**Drosophila melanogaster Uba5, Ubiquitin-like modifier-activating enzyme 5**

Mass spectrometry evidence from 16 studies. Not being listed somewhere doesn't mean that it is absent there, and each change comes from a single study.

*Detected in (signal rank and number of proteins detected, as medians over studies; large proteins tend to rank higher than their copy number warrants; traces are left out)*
- preblastoderm embryo extract; rank 380 of 2500 (1 study)
- S2R+ cells; rank 920 of 4200 (1 study)
- male accessory gland; rank 580 of 1500 (1 study)
- S2 cells; rank 700 of 1400 (1 study)
- S2 cells (Drosophila melanogaster with Cricket paralysis virus); rank 700 of 1400 (1 study)
- prepupa; rank 1600 of 6900 (1 study)
- midgut; rank 1000 of 2400 (1 study)
- testis; rank 1600 of 5700 (1 study)
- embryo; rank 940 of 1600 (1 study)
- larva; rank 1800 of 5100 (2 studies, 1100 to 2600)
- flight muscle; rank 1300 of 2200 (1 study)
- whole body; rank 2200 of 4900 (2 studies, 1600 to 2900)
- head; rank 2400 of 5300 (3 studies, 2000 to 2900)

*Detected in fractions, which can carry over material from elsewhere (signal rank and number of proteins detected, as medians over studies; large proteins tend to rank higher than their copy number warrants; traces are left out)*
- L2-4 cells, cytoplasm; rank 420 of 3300 (1 study)
- L2-4 cells, membranes; rank 540 of 3900 (1 study)
- L2-4 cells, soluble nuclear extract; rank 560 of 3800 (1 study)
- L2-4 cells, chromatin; rank 540 of 3400 (1 study)
- L2-4 cells, final pellet; rank 830 of 3300 (1 study)

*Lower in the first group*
- POLγ exonuclease-deficient mtDNA mutator vs tamas wild-type control, in fat body of third instar Drosophila melanogaster larvae: 1.5-fold (n=4)

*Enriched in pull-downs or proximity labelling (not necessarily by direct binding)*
- cytosolic V5-TurboID vs lacZ without TurboID, in NeutrAvidin pull-downs of biotinylated proteins from fat body of Drosophila melanogaster larvae 6 h after wing imaginal disc ablation: 11-fold (n=3)
- cytosolic V5-TurboID vs lacZ without TurboID, in NeutrAvidin pull-downs of biotinylated proteins from fat body of Drosophila melanogaster larvae 0 h after wing imaginal disc ablation: 24-fold (n=3)
- cytosolic V5-TurboID vs lacZ without TurboID, in NeutrAvidin pull-downs of biotinylated proteins from fat body of non-ablated Drosophila melanogaster larvae, sampled at the 0 h time point: 40-fold (n=3)